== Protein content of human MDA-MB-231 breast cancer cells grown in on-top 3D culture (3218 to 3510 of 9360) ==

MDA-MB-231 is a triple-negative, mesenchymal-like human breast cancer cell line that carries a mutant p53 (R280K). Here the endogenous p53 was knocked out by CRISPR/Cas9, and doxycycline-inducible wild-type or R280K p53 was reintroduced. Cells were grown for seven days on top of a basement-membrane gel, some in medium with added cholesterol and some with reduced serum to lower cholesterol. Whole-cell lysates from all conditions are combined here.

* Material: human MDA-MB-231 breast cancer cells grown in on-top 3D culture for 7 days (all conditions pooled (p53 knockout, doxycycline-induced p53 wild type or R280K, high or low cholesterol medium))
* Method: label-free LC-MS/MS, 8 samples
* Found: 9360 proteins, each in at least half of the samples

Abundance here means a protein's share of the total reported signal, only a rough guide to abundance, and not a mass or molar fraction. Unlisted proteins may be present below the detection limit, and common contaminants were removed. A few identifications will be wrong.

Symbol	Amount (ppm)
MAK16	30
IGSF8	30
PWP1	30
TCIRG1	30
VPS33B	30
REEP3	30
ULBP1	30
ATOX1	30
ANAPC4	30
CD99L2	30
TAOK1	30
TOE1	30
RAB11A	30
MFSD6	30
RABL3	30
POLA1	30
ENO2	30
GSK3A	30
TNIP1	30
TBC1D13	30
GSPT1	30
MBD2	30
APOBEC3B	30
ATP6AP2	30
NAA20	30
PDCD4	30
TWF1	30
STX12	30
SAP130	30
DICER1	30
POLR3B	30
PRKCD	30
LPCAT1	30
INTS5	30
COG1	30
SLC4A1AP	30
AKAP12	30
MGAT2	30
APIP	30
CORO7	30
WTAP	30
HSD17B7	30
SLX9	30
UCKL1	30
IRGQ	30
OGFRL1	30
HRAS	30
TRIM16	30
ARPP19	30
COG5	30
DUS3L	30
STOM	30
QTRT1	30
DDX51	30
MBP	30
RPTOR	30
VAV2	30
MCFD2	30
ICMT	29
GRK2	29
LIN7C	29
USP28	29
RTCA	29
NRAS	29
STAMBPL1	29
CNNM3	29
SNX27	29
PALS1	29
VCPIP1	29
SCAF11	29
VPS4B	29
RTEL1	29
VPS11	29
PRSS23	29
SRPX	29
IRF2BPL	29
LLGL1	29
ACYP1	29
TBC1D5	29
HLA-DPA1	29
LAMTOR2	29
PROCR	29
HECTD3	29
GHDC	29
ASS1	29
PCIF1	29
WDR5	29
GMPR2	29
TRIM56	29
COG3	29
DHX57	29
RAB4A	29
DIP2B	29
CHD8	29
SPATA20	29
SSH3	29
VPS26B	29
FAM114A2	29
UBR1	29
DNPH1	29
ZNF318	29
PKP3	29
ATXN2	29
EXT2	29
SEC14L1	29
ARHGAP12	29
CNOT10	29
MIDEAS	29
SMG8	29
LZTFL1	29
C11orf98	29
VWA8	29
DHX35	29
PTPRS	29
YIF1A	28
SYNJ2	28
UCK2	28
RFX1	28
NAGA	28
BLTP2	28
SFXN4	28
MSRA	28
MSRB2	28
CWC27	28
SHROOM3	28
IST1	28
VPS4A	28
COG4	28
MDP1	28
MRPS33	28
DOCK4	28
PLIN2	28
LOX	28
HSD17B8	28
ITGA10	28
NUDCD3	28
YIPF3	28
PRPS1	28
ENDOD1	28
IQSEC2	28
TIMMDC1	28
WIPF1	28
PIN1	28
GSTZ1	28
RBM45	28
ZC3H7B	28
LGMN	28
ZNF451	28
CLIC3	28
PIR	28
SCAF1	28
STX18	28
CHMP6	28
ZDHHC5	28
CD14	28
FNTA	28
ARHGAP17	28
TRMT5	28
SCFD2	28
PCCB	28
SRSF5	28
WASHC5	28
TOM1L1	28
ATP11C	28
DNAJC16	28
C1GALT1C1	28
PDK1	28
CSF2RA	28
AREG	28
NSUN5	27
VAMP3	27
ZNF346	27
NFIC	27
PRC1	27
ARL6IP4	27
EFL1	27
NOA1	27
STRN3	27
MRPL34	27
MORC3	27
ZNFX1	27
TRAM1	27
KPNA3	27
CDC27	27
UGT8	27
INTS7	27
GNB2	27
GOLM2	27
RAB4B	27
WIZ	27
COQ8A	27
NMES1	27
TRAPPC11	27
ALG8	27
CLMP	27
SIPA1L3	27
LYN	27
RXRB	27
QDPR	27
AKR1C2	27
PPP1R10	27
ZNF622	27
RBBP9	27
TMEM59	27
LIMS1	27
TRIM38	27
ELOA	27
STARD3NL	27
ACTR1A	27
CASP6	27
WNK1	27
OSBPL10	27
DUSP3	27
RASA2	27
CCDC86	27
UTP11	27
SCAMP1	27
ASAP2	27
COA7	27
TUT7	27
CTBS	27
WDR48	27
ZBTB40	27
DCAF11	27
SEC14L2	27
ORC3	27
OARD1	27
CCNH	27
NUDT2	27
CSTF2T	27
NECAP2	27
GSK3B	27
CARHSP1	27
DCAF8	26
SNX7	26
PPIL3	26
PRPSAP1	26
SDSL	26
PEX11B	26
CKS1B	26
MFAP1	26
XIAP	26
POLE3	26
INPP4B	26
RNF31	26
SLC7A1	26
GLMN	26
MYO5B	26
RAB9A	26
EZH2	26
SLC12A9	26
SRCAP	26
MTHFD2	26
ARFGAP2	26
CSF1	26
TNS2	26
MAN2B2	26
XRCC4	26
MAP7D3	26
SIPA1	26
ERMP1	26
SMARCD1	26
TUBA3C	26
STS	26
ARFGAP3	26
DAXX	26
CEP41	26
SNX3	26
PKP4	26
NOL8	26
SACS	26
TAF7	26
LENG8	26
BCR	26
USE1	26
USP36	26
NIF3L1	26
SMPD1	26
USP8	26
SDHC	26
RDH14	26
VPS52	26
FCF1	26
DUSP12	26
RFTN1	26
SUZ12	26
EPN2	26
MPDZ	26
LRP8	26
SPECC1	26
ADAMTS15	26
ZNF687	26
CEMIP2	26